TIF32 Eukaryotic translation initiation factor 3 subunit A, Chaetomium thermophilum

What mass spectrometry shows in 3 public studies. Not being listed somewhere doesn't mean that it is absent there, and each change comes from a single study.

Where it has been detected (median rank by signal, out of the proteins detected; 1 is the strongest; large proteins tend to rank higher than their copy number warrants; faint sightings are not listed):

mycelium — no. 110 of 3700 (1 study)
cultured cells — no. 410 of 5000 (1 study)

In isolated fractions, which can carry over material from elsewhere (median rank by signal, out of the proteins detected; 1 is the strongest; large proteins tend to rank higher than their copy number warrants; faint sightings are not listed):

cultured cells, high-molecular-weight SEC fractions — no. 120 of 3000 (1 study)